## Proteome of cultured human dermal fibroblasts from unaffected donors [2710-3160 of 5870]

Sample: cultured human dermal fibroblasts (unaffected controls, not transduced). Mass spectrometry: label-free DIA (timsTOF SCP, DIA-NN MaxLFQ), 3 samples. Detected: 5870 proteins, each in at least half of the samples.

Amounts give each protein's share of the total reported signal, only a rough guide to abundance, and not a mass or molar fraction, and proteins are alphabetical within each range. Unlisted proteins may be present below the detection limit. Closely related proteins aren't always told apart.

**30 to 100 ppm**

| gene | description |
| --- | --- |
| AAK1 | AP2-associated protein kinase 1 |
| AAMP | Angio-associated migratory cell protein |
| ACAP2 | Arf-GAP with coiled-coil, ANK repeat and PH domain-containing protein 2 |
| ACAT2 | Acetyl-CoA acetyltransferase, cytosolic |
| ACP2 | Lysosomal acid phosphatase |
| ACSL1 | Long-chain-fatty-acid--CoA ligase 1 |
| ADAM17 | Disintegrin and metalloproteinase domain-containing protein 17 |
| ADAMTS12 | A disintegrin and metalloproteinase with thrombospondin motifs 12 |
| ADARB1 | Double-stranded RNA-specific editase 1 |
| ADNP | Activity-dependent neuroprotector homeobox protein |
| AEBP1 | Adipocyte enhancer-binding protein 1 |
| AGO2 | Protein argonaute-2 |
| AGO3 | Protein argonaute-3 |
| AGPAT3 | 1-acyl-sn-glycerol-3-phosphate acyltransferase gamma |
| AGPAT4 | 1-acyl-sn-glycerol-3-phosphate acyltransferase delta |
| AIP | AH receptor-interacting protein |
| AKAP13 | A-kinase anchor protein 13 |
| AKAP8L | A-kinase anchor protein 8-like |
| AKAP9 | A-kinase anchor protein 9 |
| AKT1S1 | Proline-rich AKT1 substrate 1 |
| ALG1 | Chitobiosyldiphosphodolichol beta-mannosyltransferase |
| AMIGO2 | Amphoterin-induced protein 2 |
| AMPD2 | AMP deaminase 2 |
| ANAPC7 | Anaphase-promoting complex subunit 7 |
| ANK2 | Ankyrin-2 |
| ANKRD13A | Ankyrin repeat domain-containing protein 13A |
| ANO6 | Anoctamin-6 |
| AP2S1 | AP-2 complex subunit sigma |
| APEH | Acylamino-acid-releasing enzyme |
| APIP | Methylthioribulose-1-phosphate dehydratase |
| AQR | RNA helicase aquarius |
| ARHGAP10 | Rho GTPase-activating protein 10 |
| ARHGAP18 | Rho GTPase-activating protein 18 |
| ARHGAP24 | Rho GTPase-activating protein 24 |
| ARHGEF12 | Rho guanine nucleotide exchange factor 12 |
| ARL2BP | ADP-ribosylation factor-like protein 2-binding protein |
| ARL8A | ADP-ribosylation factor-like protein 8A |
| ASAP1 | Arf-GAP with SH3 domain, ANK repeat and PH domain-containing protein 1 |
| ASH2L | Set1/Ash2 histone methyltransferase complex subunit ASH2 |
| ASL | Argininosuccinate lyase |
| ATAD1 | Outer mitochondrial transmembrane helix translocase |
| ATL2 | Atlastin-2 |
| ATP11C | Phospholipid-transporting ATPase IG |
| ATP5ME | ATP synthase F(0) complex subunit e, mitochondrial |
| ATP6AP1 | V-type proton ATPase subunit S1 |
| BAG5 | BAG family molecular chaperone regulator 5 |
| BAG6 | Large proline-rich protein BAG6 |
| BCCIP | BRCA2 and CDKN1A-interacting protein |
| BCL2L13 | Bcl-2-like protein 13 |
| BOD1L1 | Biorientation of chromosomes in cell division protein 1-like 1 |
| BOP1 | Ribosome biogenesis protein BOP1 |
| BORCS7 | BLOC-1-related complex subunit 7 |
| BSDC1 | BSD domain-containing protein 1 |
| C3 | Complement C3 |
| CALB2 | Calretinin |
| CALCOCO2 | Calcium-binding and coiled-coil domain-containing protein 2 |
| CARM1 | Histone-arginine methyltransferase CARM1 |
| CARS2 | Probable cysteine--tRNA ligase, mitochondrial |
| CASP14 | Caspase-14 |
| CC2D1A | Coiled-coil and C2 domain-containing protein 1A |
| CC2D1B | Coiled-coil and C2 domain-containing protein 1B |
| CCDC12 | Coiled-coil domain-containing protein 12 |
| CCDC127 | Coiled-coil domain-containing protein 127 |
| CCDC22 | Coiled-coil domain-containing protein 22 |
| CCDC25 | Coiled-coil domain-containing protein 25 |
| CCDC50 | Coiled-coil domain-containing protein 50 |
| CCDC6 | Coiled-coil domain-containing protein 6 |
| CCDC90B | Coiled-coil domain-containing protein 90B, mitochondrial |
| CCDC91 | Coiled-coil domain-containing protein 91 |
| CCNT1 | Cyclin-T1 |
| CCPG1 | Cell cycle progression protein 1 |
| CDC42BPA | Serine/threonine-protein kinase MRCK alpha |
| CDK9 | Cyclin-dependent kinase 9 |
| CEBPZ | CCAAT/enhancer-binding protein zeta |
| CENPV | Centromere protein V |
| CES1 | Liver carboxylesterase 1 |
| CHAMP1 | Chromosome alignment-maintaining phosphoprotein 1 |
| CHCHD6 | MICOS complex subunit MIC25 |
| CHMP1A | Charged multivesicular body protein 1a |
| CIAO1 | Probable cytosolic iron-sulfur protein assembly protein CIAO1 |
| CLASP1 | CLIP-associating protein 1 |
| CLASP2 | CLIP-associating protein 2 |
| CLCN3 | H(+)/Cl(-) exchange transporter 3 |
| CLMP | CXADR-like membrane protein |
| CLPB | Mitochondrial disaggregase |
| CMC1 | COX assembly mitochondrial protein homolog |
| CMC4 | Cx9C motif-containing protein 4 |
| CNOT3 | CCR4-NOT transcription complex subunit 3 |
| CNOT9 | CCR4-NOT transcription complex subunit 9 |
| CNST | Consortin |
| CNTN3 | Contactin-3 |
| CNTNAP1 | Contactin-associated protein 1 |
| COA3 | Cytochrome c oxidase assembly factor 3 homolog, mitochondrial |
| COLEC12 | Collectin-12 |
| COMMD4 | COMM domain-containing protein 4 |
| COMMD6 | COMM domain-containing protein 6 |
| COPG2 | Coatomer subunit gamma-2 |
| COPS8 | COP9 signalosome complex subunit 8 |
| COPZ2 | Coatomer subunit zeta-2 |
| CORO7 | Coronin-7 |
| COX20 | Cytochrome c oxidase assembly protein COX20, mitochondrial |
| CPSF2 | Cleavage and polyadenylation specificity factor subunit 2 |
| CRIM1 | Cysteine-rich motor neuron 1 protein |
| CRKL | Crk-like protein |
| CSTA | Cystatin-A |
| CTBP2 | C-terminal-binding protein 2 |
| CTPS1 | CTP synthase 1 |
| CTSC | Dipeptidyl peptidase 1 |
| CUL4A | Cullin-4A |
| CXCL12 | Stromal cell-derived factor 1 |
| CYFIP2 | Cytoplasmic FMR1-interacting protein 2 |
| CYP20A1 | Cytochrome P450 20A1 |
| CZIB | CXXC motif containing zinc binding protein |
| DCAKD | Dephospho-CoA kinase domain-containing protein |
| DCD | Dermcidin |
| DCK | Deoxycytidine kinase |
| DDI2 | Protein DDI1 homolog 2 |
| DDX47 | Probable ATP-dependent RNA helicase DDX47 |
| DDX56 | Probable ATP-dependent RNA helicase DDX56 |
| DGKA | Diacylglycerol kinase alpha |
| DHCR7 | 7-dehydrocholesterol reductase |
| DHX29 | ATP-dependent RNA helicase DHX29 |
| DIAPH1 | Protein diaphanous homolog 1 |
| DIS3 | Exosome complex exonuclease RRP44 |
| DNAJA3 | DnaJ homolog subfamily A member 3, mitochondrial |
| DNAJB12 | DnaJ homolog subfamily B member 12 |
| DNAJC25 | DnaJ homolog subfamily C member 25 |
| DOCK5 | Dedicator of cytokinesis protein 5 |
| DPF2 | Zinc finger protein ubi-d4 |
| DRG2 | Developmentally-regulated GTP-binding protein 2 |
| EHD3 | EH domain-containing protein 3 |
| EHD4 | EH domain-containing protein 4 |
| EIF3K | Eukaryotic translation initiation factor 3 subunit K |
| EIF4G3 | Eukaryotic translation initiation factor 4 gamma 3 |
| EMG1 | Ribosomal RNA small subunit methyltransferase NEP1 |
| EML1 | Echinoderm microtubule-associated protein-like 1 |
| ENOPH1 | Enolase-phosphatase E1 |
| ENSA | Alpha-endosulfine |
| EOGT | EGF domain-specific O-linked N-acetylglucosamine transferase |
| EPS15 | Epidermal growth factor receptor substrate 15 |
| EPS8L2 | Epidermal growth factor receptor kinase substrate 8-like protein 2 |
| ERBIN | Erbin |
| ERCC3 | General transcription and DNA repair factor IIH helicase/translocase subunit XPB |
| EXOC3 | Exocyst complex component 3 |
| EXOSC10 | Exosome complex component 10 |
| EXOSC2 | Exosome complex component RRP4 |
| FABP5 | Fatty acid-binding protein 5 |
| FADS2 | Acyl-CoA 6-desaturase |
| FAM91A1 | Protein FAM91A1 |
| FCF1 | rRNA-processing protein FCF1 homolog |
| FDX1 | Adrenodoxin, mitochondrial |
| FEZ2 | Fasciculation and elongation protein zeta-2 |
| FIP1L1 | Pre-mRNA 3'-end-processing factor FIP1 |
| FLRT2 | Leucine-rich repeat transmembrane protein FLRT2 |
| FNDC1 | Fibronectin type III domain-containing protein 1 |
| FNTA | Protein farnesyltransferase/geranylgeranyltransferase type-1 subunit alpha |
| FUCA1 | Tissue alpha-L-fucosidase |
| FUT8 | Alpha-(1,6)-fucosyltransferase |
| GABARAPL2 | Gamma-aminobutyric acid receptor-associated protein-like 2 |
| GALNT10 | Polypeptide N-acetylgalactosaminyltransferase 10 |
| GATAD2B | Transcriptional repressor p66-beta |
| GDAP2 | Ganglioside-induced differentiation-associated protein 2 |
| GEMIN6 | Gem-associated protein 6 |
| GMPR2 | GMP reductase 2 |
| GNAI1 | Guanine nucleotide-binding protein G(i) subunit alpha-1 |
| GNPAT | Dihydroxyacetone phosphate acyltransferase |
| GOLGA1 | Golgin subfamily A member 1 |
| GOLM1 | Golgi membrane protein 1 |
| GOSR2 | Golgi SNAP receptor complex member 2 |
| GPALPP1 | GPALPP motifs-containing protein 1 |
| GPAT4 | Glycerol-3-phosphate acyltransferase 4 |
| GPR180 | Integral membrane protein GPR180 |
| GPR89A/GPR89B | Golgi pH regulator A |
| GPSM1 | G-protein-signaling modulator 1 |
| GRAMD2B | GRAM domain-containing protein 2B |
| GSDME | Gasdermin-E |
| GSK3B | Glycogen synthase kinase-3 beta |
| GTF2F2 | General transcription factor IIF subunit 2 |
| GUK1 | Guanylate kinase |
| GXYLT1 | Glucoside xylosyltransferase 1 |
| HAGH | Hydroxyacylglutathione hydrolase, mitochondrial |
| HBS1L | HBS1-like protein |
| HDGFL3 | Hepatoma-derived growth factor-related protein 3 |
| HEATR1 | HEAT repeat-containing protein 1 |
| HERC4 | Probable E3 ubiquitin-protein ligase HERC4 |
| HM13 | Signal peptide peptidase |
| HMGB3 | High mobility group protein B3 |
| HTATIP2 | Protein HTATIP2 |
| IK | Protein Red |
| INTS3 | Integrator complex subunit 3 |
| IPO9 | Importin-9 |
| ISLR | Immunoglobulin superfamily containing leucine-rich repeat protein |
| ITFG1 | T-cell immunomodulatory protein |
| ITPA | Inosine triphosphate pyrophosphatase |
| ITPR3 | Inositol 1,4,5-trisphosphate-gated calcium channel ITPR3 |
| ITPRID2 | Protein ITPRID2 |
| JAM3 | Junctional adhesion molecule C |
| KCTD10 | BTB/POZ domain-containing adapter for CUL3-mediated RhoA degradation protein 3 |
| KIF3B | Kinesin-like protein KIF3B |
| KRT19 | Keratin, type I cytoskeletal 19 |
| KRT5 | Keratin, type II cytoskeletal 5 |
| LAMA4 | Laminin subunit alpha-4 |
| LARP1 | La-related protein 1 |
| LARP4 | La-related protein 4 |
| LDLRAP1 | Low density lipoprotein receptor adapter protein 1 |
| LEMD2 | LEM domain-containing protein 2 |
| LIG3 | DNA ligase 3 |
| LIX1L | LIX1-like protein |
| LRCH3 | DISP complex protein LRCH3 |
| LSG1 | Large subunit GTPase 1 homolog |
| LYPLA2 | Acyl-protein thioesterase 2 |
| LZTFL1 | Leucine zipper transcription factor-like protein 1 |
| MACROD1 | ADP-ribose glycohydrolase MACROD1 |
| MAD1L1 | Mitotic spindle assembly checkpoint protein MAD1 |
| MAP2K2 | Dual specificity mitogen-activated protein kinase kinase 2 |
| MAP2K4 | Dual specificity mitogen-activated protein kinase kinase 4 |
| MAP4K5 | Mitogen-activated protein kinase kinase kinase kinase 5 |
| MBOAT7 | Membrane-bound acylglycerophosphatidylinositol O-acyltransferase MBOAT7 |
| MCAM | Cell surface glycoprotein MUC18 |
| MCCC1 | Methylcrotonoyl-CoA carboxylase subunit alpha, mitochondrial |
| MCM3 | DNA replication licensing factor MCM3 |
| MCM6 | DNA replication licensing factor MCM6 |
| ME2 | NAD-dependent malic enzyme, mitochondrial |
| MED15 | Mediator of RNA polymerase II transcription subunit 15 |
| MGARP | Protein MGARP |
| Mgu | Uroporphyrinogen-III synthase |
| MICAL2 | [F-actin]-monooxygenase MICAL2 |
| MICALL1 | MICAL-like protein 1 |
| MID1 | E3 ubiquitin-protein ligase Midline-1 |
| MIX23 | Protein MIX23 |
| MORF4L2 | Mortality factor 4-like protein 2 |
| MRE11 | Double-strand break repair protein MRE11 |
| MRGBP | MRG/MORF4L-binding protein |
| MRPL1 | Large ribosomal subunit protein uL1m |
| MRPL24 | Large ribosomal subunit protein uL24m |
| MRPL28 | Large ribosomal subunit protein bL28m |
| MRPL33 | Large ribosomal subunit protein bL33m |
| MRPL39 | Large ribosomal subunit protein mL39 |
| MRPL9 | Large ribosomal subunit protein bL9m |
| MRPS10 | Small ribosomal subunit protein uS10m |
| MRPS28 | Small ribosomal subunit protein bS1m |
| MRPS30 | Large ribosomal subunit protein mL65 |
| MSRB2 | Methionine-R-sulfoxide reductase B2, mitochondrial |
| MTMR9 | Myotubularin-related protein 9 |
| MTOR | Serine/threonine-protein kinase mTOR |
| MTX1 | Metaxin-1 |
| MYH14 | Myosin-14 |
| MYO9B | Unconventional myosin-IXb |
| NAB1 | NGFI-A-binding protein 1 |
| NACC1 | Nucleus accumbens-associated protein 1 |
| NBEA | Neurobeachin |
| NBN | Nibrin |
| NCBP1 | Nuclear cap-binding protein subunit 1 |
| NCK1 | SH2/SH3 adapter protein NCK1 |
| NDST1 | Bifunctional heparan sulfate N-deacetylase/N-sulfotransferase 1 |
| NDUFA2 | NADH dehydrogenase [ubiquinone] 1 alpha subcomplex subunit 2 |
| NDUFS7 | NADH dehydrogenase [ubiquinone] iron-sulfur protein 7, mitochondrial |
| NECAP2 | Adaptin ear-binding coat-associated protein 2 |
| NELFA | Negative elongation factor A |
| NEMF | Ribosome quality control complex subunit NEMF |
| NFIL3 | Nuclear factor interleukin-3-regulated protein |
| NFKB2 | Nuclear factor NF-kappa-B p100 subunit |
| NIFK | MKI67 FHA domain-interacting nucleolar phosphoprotein |
| NIP7 | 60S ribosome subunit biogenesis protein NIP7 homolog |
| NISCH | Nischarin |
| NMNAT1 | Nicotinamide/nicotinic acid mononucleotide adenylyltransferase 1 |
| NOMO2 | BOS complex subunit NOMO2 |
| NOSIP | Nitric oxide synthase-interacting protein |
| NPEPL1 | Probable aminopeptidase NPEPL1 |
| NRCAM | Neuronal cell adhesion molecule |
| NT5C | 5'(3')-deoxyribonucleotidase, cytosolic type |
| NT5C2 | Cytosolic purine 5'-nucleotidase |
| NUDT9 | ADP-ribose pyrophosphatase, mitochondrial |
| NUMBL | Numb-like protein |
| NUP188 | Nucleoporin NUP188 |
| NUP205 | Nuclear pore complex protein Nup205 |
| NUP88 | Nuclear pore complex protein Nup88 |
| ODR4 | Protein odr-4 homolog |
| OGA | Protein O-GlcNAcase |
| OGFR | Opioid growth factor receptor |
| OSBP | Oxysterol-binding protein 1 |
| OSBPL1A | Oxysterol-binding protein-related protein 1 |
| OSBPL9 | Oxysterol-binding protein-related protein 9 |
| OVCA2 | Esterase OVCA2 |
| P3H2 | Prolyl 3-hydroxylase 2 |
| PAFAH1B3 | Platelet-activating factor acetylhydrolase IB subunit alpha1 |
| PAK1IP1 | p21-activated protein kinase-interacting protein 1 |
| PALS1 | Protein PALS1 |
| PALS2 | Protein PALS2 |
| PBDC1 | Protein PBDC1 |
| PBRM1 | Protein polybromo-1 |
| PCDH18 | Protocadherin-18 |
| PDGFRA | Platelet-derived growth factor receptor alpha |
| PDP1 | [Pyruvate dehydrogenase [acetyl-transferring]]-phosphatase 1, mitochondrial |
| PDS5A | Sister chromatid cohesion protein PDS5 homolog A |
| PEX14 | Peroxisomal membrane protein PEX14 |
| PFDN4 | Prefoldin subunit 4 |
| PGAM5 | Serine/threonine-protein phosphatase PGAM5, mitochondrial |
| PHF6 | PHD finger protein 6 |
| PHLDB1 | Pleckstrin homology-like domain family B member 1 |
| PIN1 | Peptidyl-prolyl cis-trans isomerase NIMA-interacting 1 |
| PIP4P2 | Type 2 phosphatidylinositol 4,5-bisphosphate 4-phosphatase |
| PKN1 | Serine/threonine-protein kinase N1 |
| PLA2G15 | Lysosomal phospholipase A and acyltransferase |
| PLCD1 | 1-phosphatidylinositol 4,5-bisphosphate phosphodiesterase delta-1 |
| PLEKHA5 | Pleckstrin homology domain-containing family A member 5 |
| PLXNA1 | Plexin-A1 |
| PLXNA3 | Plexin-A3 |
| PMM1 | Phosphomannomutase 1 |
| PNPT1 | Polyribonucleotide nucleotidyltransferase 1, mitochondrial |
| POLR1C | DNA-directed RNA polymerases I and III subunit RPAC1 |
| POLR2B | DNA-directed RNA polymerase II subunit RPB2 |
| POLR2D | DNA-directed RNA polymerase II subunit RPB4 |
| PPIG | Peptidyl-prolyl cis-trans isomerase G |
| PPIH | Peptidyl-prolyl cis-trans isomerase H |
| PPIL4 | Peptidyl-prolyl cis-trans isomerase-like 4 |
| PPM1A | Protein phosphatase 1A |
| PPME1 | Protein phosphatase methylesterase 1 |
| PPP1R12C | Protein phosphatase 1 regulatory subunit 12C |
| PPP1R14B | Protein phosphatase 1 regulatory subunit 14B |
| PPP1R21 | Protein phosphatase 1 regulatory subunit 21 |
| PPP5C | Serine/threonine-protein phosphatase 5 |
| PRKAB2 | 5'-AMP-activated protein kinase subunit beta-2 |
| PRKG1 | cGMP-dependent protein kinase 1 |
| PRRC2A | Protein PRRC2A |
| PSD3 | PH and SEC7 domain-containing protein 3 |
| PSMD9 | 26S proteasome non-ATPase regulatory subunit 9 |
| PTGES | Prostaglandin E synthase |
| PTPN13 | Tyrosine-protein phosphatase non-receptor type 13 |
| PTPN23 | Tyrosine-protein phosphatase non-receptor type 23 |
| RAB12 | Ras-related protein Rab-12 |
| RAB29 | Ras-related protein Rab-7L1 |
| RAB2B | Ras-related protein Rab-2B |
| RAB3GAP1 | Rab3 GTPase-activating protein catalytic subunit |
| RAB3GAP2 | Rab3 GTPase-activating protein non-catalytic subunit |
| RANBP3 | Ran-binding protein 3 |
| RANBP9 | Ran-binding protein 9 |
| RBM22 | Pre-mRNA-splicing factor RBM22 |
| RBM25 | RNA-binding protein 25 |
| RBM27 | RNA-binding protein 27 |
| RBM28 | RNA-binding protein 28 |
| RBM7 | RNA-binding protein 7 |
| REPS1 | RalBP1-associated Eps domain-containing protein 1 |
| RFC1 | Replication factor C subunit 1 |
| RFC4 | Replication factor C subunit 4 |
| RGPD4 | RanBP2-like and GRIP domain-containing protein 4 |
| RHBDF1 | Inactive rhomboid protein 1 |
| RHOQ | Rho-related GTP-binding protein RhoQ |
| RHOT2 | Mitochondrial Rho GTPase 2 |
| RILPL1 | RILP-like protein 1 |
| RIPK1 | Receptor-interacting serine/threonine-protein kinase 1 |
| RNF167 | E3 ubiquitin-protein ligase RNF167 |
| RNMT | mRNA cap guanine-N(7) methyltransferase |
| RPA3 | Replication protein A 14 kDa subunit |
| RPRD1A | Regulation of nuclear pre-mRNA domain-containing protein 1A |
| RPS6KA3 | Ribosomal protein S6 kinase alpha-3 |
| RRAGA | Ras-related GTP-binding protein A |
| RRM1 | Ribonucleoside-diphosphate reductase large subunit |
| SARAF | Store-operated calcium entry-associated regulatory factor |
| SBF1 | Myotubularin-related protein 5 |
| SCYL2 | SCY1-like protein 2 |
| SEC24A | Protein transport protein Sec24A |
| SEC61G | Protein transport protein Sec61 subunit gamma |
| SEPHS1 | Selenide, water dikinase 1 |
| SH3D19 | SH3 domain-containing protein 19 |
| SH3GLB2 | Endophilin-B2 |
| SH3PXD2A | SH3 and PX domain-containing protein 2A |
| SIL1 | Nucleotide exchange factor SIL1 |
| SKIC3 | Superkiller complex protein 3 |
| SLC12A2 | Solute carrier family 12 member 2 |
| SLC17A5 | Sialin |
| SLC9A1 | Sodium/hydrogen exchanger 1 |
| SLIT2 | Slit homolog 2 protein |
| SLTM | SAFB-like transcription modulator |
| SMAP | Small acidic protein |
| SMARCA2 | SWI/SNF-related matrix-associated actin-dependent regulator of chromatin subfamily A member 2 |
| SMARCA4 | SWI/SNF-related matrix-associated actin-dependent regulator of chromatin subfamily A member 4 |
| SMCHD1 | Structural maintenance of chromosomes flexible hinge domain-containing protein 1 |
| SNX5 | Sorting nexin-5 |
| SP100 | Nuclear autoantigen Sp-100 |
| SPATS2 | Spermatogenesis-associated serine-rich protein 2 |
| SPATS2L | SPATS2-like protein |
| SREK1 | Splicing regulatory glutamine/lysine-rich protein 1 |
| STING1 | Stimulator of interferon genes protein |
| STK3 | Serine/threonine-protein kinase 3 |
| STX16 | Syntaxin-16 |
| SUGP2 | SURP and G-patch domain-containing protein 2 |
| SUN1 | SUN domain-containing protein 1 |
| SYNC | Syncoilin |
| SYNE3 | Nesprin-3 |
| TACC1 | Transforming acidic coiled-coil-containing protein 1 |
| TAF6 | Transcription initiation factor TFIID subunit 6 |
| TAP2 | Antigen peptide transporter 2 |
| TATDN1 | Deoxyribonuclease TATDN1 |
| TBC1D15 | TBC1 domain family member 15 |
| TBL3 | Transducin beta-like protein 3 |
| TERF2 | Telomeric repeat-binding factor 2 |
| THOC5 | THO complex subunit 5 |
| THOP1 | Thimet oligopeptidase |
| THYN1 | Thymocyte nuclear protein 1 |
| TIA1 | Cytotoxic granule associated RNA binding protein TIA1 |
| TMEM165 | Putative divalent cation/proton antiporter TMEM165 |
| TMEM30A | Cell cycle control protein 50A |
| TMEM59 | Transmembrane protein 59 |
| TNFRSF10B | Tumor necrosis factor receptor superfamily member 10B |
| TNPO2 | Transportin-2 |
| TNXB | Tenascin-X |
| TP53RK | EKC/KEOPS complex subunit TP53RK |
| TPST1 | Protein-tyrosine sulfotransferase 1 |
| TRIAP1 | TP53-regulated inhibitor of apoptosis 1 |
| TRIP12 | E3 ubiquitin-protein ligase TRIP12 |
| TRPM4 | Transient receptor potential cation channel subfamily M member 4 |
| TRUB1 | Pseudouridylate synthase TRUB1 |
| TSC22D1 | TSC22 domain family protein 1 |
| TSPYL5 | Testis-specific Y-encoded-like protein 5 |
| TST | Thiosulfate sulfurtransferase |
| TTLL12 | Tubulin--tyrosine ligase-like protein 12 |
| TUBA3E | Tubulin alpha-3E chain |
| TUBGCP2 | Gamma-tubulin complex component 2 |
| TXNDC17 | Thioredoxin domain-containing protein 17 |
| TXNDC9 | Thioredoxin domain-containing protein 9 |
| UBA3 | NEDD8-activating enzyme E1 catalytic subunit |
| UBE2O | (E3-independent) E2 ubiquitin-conjugating enzyme |
| UBE3B | Ubiquitin-protein ligase E3B |
| UBL5 | Ubiquitin-like protein 5 |
| UBXN6 | UBX domain-containing protein 6 |
| UGGT2 | UDP-glucose:glycoprotein glucosyltransferase 2 |
| UQCRH | Cytochrome b-c1 complex subunit 6, mitochondrial |
| UROD | Uroporphyrinogen decarboxylase |
| USP10 | Ubiquitin carboxyl-terminal hydrolase 10 |
| USP48 | Ubiquitin carboxyl-terminal hydrolase 48 |
| UTP15 | U3 small nucleolar RNA-associated protein 15 homolog |
| VKORC1 | Vitamin K epoxide reductase complex subunit 1 |
| VPS13C | Intermembrane lipid transfer protein VPS13C |
| VPS33A | Vacuolar protein sorting-associated protein 33A |
| VPS50 | Syndetin |
| VPS52 | Vacuolar protein sorting-associated protein 52 homolog |
| VSTM4 | V-set and transmembrane domain-containing protein 4 |
| VTI1A | Vesicle transport through interaction with t-SNAREs homolog 1A |
| WASHC2A | WASH complex subunit 2A |
| WDR11 | WD repeat-containing protein 11 |
| WDR12 | Ribosome biogenesis protein WDR12 |
| WDR18 | WD repeat-containing protein 18 |
| WDR37 | WD repeat-containing protein 37 |
| WIPF2 | WAS/WASL-interacting protein family member 2 |
| XPC | DNA repair protein complementing XP-C cells |
| XRCC4 | DNA repair protein XRCC4 |
| ZC3HC1 | Zinc finger C3HC-type protein 1 |
| ZDHHC5 | Palmitoyltransferase ZDHHC5 |
| ZFP36L1 | mRNA decay activator protein ZFP36L1 |
| ZNF281 | Zinc finger protein 281 |